Effect of exogenous heme on the Mycobacterium abscessus proteome in synthetic cystic fibrosis medium

Mycobacterium abscessus was grown for 48 hours in synthetic cystic fibrosis medium with or without 25 µM heme, supplied as hemin chloride. Sputum in the cystic fibrosis lung contains elevated free heme, which bacteria can use as a source of iron or of heme itself. In this medium heme prevents the usual submerged biofilm and promotes growth at the air-liquid interface. Whole washed cells were compared.

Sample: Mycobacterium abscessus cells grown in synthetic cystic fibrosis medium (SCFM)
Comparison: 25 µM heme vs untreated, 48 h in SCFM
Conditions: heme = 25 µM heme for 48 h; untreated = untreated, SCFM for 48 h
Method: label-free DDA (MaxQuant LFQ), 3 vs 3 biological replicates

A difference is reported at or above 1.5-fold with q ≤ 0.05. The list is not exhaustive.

Of 2601 proteins compared, none was higher and 8 lower in “heme” than in “untreated”.

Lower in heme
symbol	protein_id	description	factor	q
MAB_1013	B1MJE7	Ribonucleases G and E	27×	0.009
MAB_2233c	B1MAP3	Conserved hypothetical membrane protein	26×	0.002
MAB_2234c	B1MAP4	AAA+ ATPase domain-containing protein	20×	0.0006
MAB_2226c	B1MAN6	Conserved hypothetical transmembrane protein	9.2×	0.009
MAB_2232c	B1MAP2	Putative FtsK/SpoIIIE family protein	7.7×	0.003
MAB_2121c	B1MPF1	Thioesterase TesA	5×	0.02
MAB_2679	B1MBY8	PE-PGRS family protein	4.2×	0.03
MAB_2261c	B1MAS1	Hypothetical ABC transporter ATP-binding protein	3.2×	0.02

Several of the decreased proteins are encoded next to one another (MAB_2226c to MAB_2234c), including an FtsK/SpoIIIE-family ATPase and membrane proteins, an arrangement typical of a mycobacterial type VII (ESX) secretion locus. In mycobacteria, the ESX-3 system supports siderophore-mediated iron uptake and is repressed when iron is plentiful. This pattern fits heme acting as an iron source. Because the cultures also differed in growth form, some changes may reflect biofilm versus pellicle growth and not heme alone.